== AsmA family protein YicH (yicH), Escherichia coli ==

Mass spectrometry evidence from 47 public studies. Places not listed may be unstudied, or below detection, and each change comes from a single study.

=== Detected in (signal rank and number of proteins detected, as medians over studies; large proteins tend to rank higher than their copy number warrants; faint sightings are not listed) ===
cultured cells (Escherichia coli with Piromyces finnis)	rank 760 of 1600 (1 study)
cultured cells	rank 1000 of 1900 (40 studies, middle half 840 to 1100)
biofilm	rank 1000 of 1800 (1 study)
cultured cells (Escherichia coli with Escherichia phage hildybeyeler)	rank 1300 of 2400 (1 study)
cultured cells (Escherichia coli with Escherichia virus T7)	rank 1500 of 2700 (1 study)

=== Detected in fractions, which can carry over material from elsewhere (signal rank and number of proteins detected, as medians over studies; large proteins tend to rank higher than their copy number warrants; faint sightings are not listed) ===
cultured cells, membrane vesicles, gradient fraction 4	rank 230 of 2000 (1 study)
cultured cells, membrane vesicles, gradient fraction 5	rank 260 of 2000 (1 study)
cultured cells, membrane vesicles, gradient fraction 3	rank 250 of 1600 (1 study)
cultured cells, membrane vesicles, gradient fraction 6	rank 280 of 2000 (1 study)
cultured cells, Tris/Triton X-100-soluble fraction	rank 190 of 820 (1 study)
cultured cells, membranes	rank 270 of 1600 (2 studies, 210 to 320)
cultured cells, membrane vesicles, gradient fraction 7	rank 320 of 2000 (1 study)
cultured cells, membrane vesicles, gradient fraction 11	rank 330 of 1900 (1 study)
cultured cells, insoluble fraction	rank 370 of 2100 (1 study)
cultured cells, membrane vesicles	rank 320 of 1500 (1 study)
cultured cells, membrane vesicles, gradient fraction 8	rank 400 of 2000 (1 study)
cultured cells, protein aggregates	rank 440 of 2400 (1 study)

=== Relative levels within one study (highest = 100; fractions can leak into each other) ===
fractions of cultured cells: membrane vesicles, gradient fraction 4 100, membrane vesicles, gradient fraction 5 86, membrane vesicles, gradient fraction 3 84, membrane vesicles, gradient fraction 6 74, down to membrane vesicles 55
fractions of cultured cells: Tris/Triton X-100-soluble fraction 100

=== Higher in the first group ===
OOPS interphase (protein-RNA adducts) from UV-cross-linked Escherichia coli K-12 DH5α cells grown in M9LB medium; early stationary phase vs exponential phase: 1.7-fold (n=3)
Escherichia coli K-12 MG1655 cells grown in Gutnick minimal medium and nitrogen-starved for 24 h; sdsR deletion vs wild type: 1.3-fold (n=3)
engineered formatotrophic Escherichia coli K4 strains carrying the mevalonate pathway plasmid; K4M* strain vs K4e parental strain, during mevalonate production: 2.1-fold (n=4)
engineered formatotrophic Escherichia coli K4 strains carrying the mevalonate pathway plasmid; evolved K4Me1 vs K4e parental strain, during mevalonate production: 2.2-fold (n=4)
Escherichia coli BLR(DE3) cells grown in Luria Bertani broth; stationary phase (22 h) vs exponential phase (3 h): 2.4-fold (n=5)

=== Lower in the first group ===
Escherichia coli K-12 MG1655 cells grown in Gutnick minimal medium and nitrogen-starved for 24 h; hfq deletion vs wild type: 1.7-fold (n=3)
Escherichia coli ATCC 25922 grown to early stationary phase in Mueller-Hinton broth; nitroxoline-resistant mutant M7 vs wild type: 1.6-fold (n=4)
Escherichia coli BW25113 cells grown in M9 minimal medium; glucose plus casamino acids vs glucose only, wild type: 1.5-fold (n=3)

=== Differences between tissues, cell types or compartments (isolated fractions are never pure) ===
Escherichia coli K-12 MG1655 cells grown in LB to early stationary phase; Tris/Triton X-100-soluble fraction vs Tris-soluble fraction: quantified only in Triton-soluble (n=3)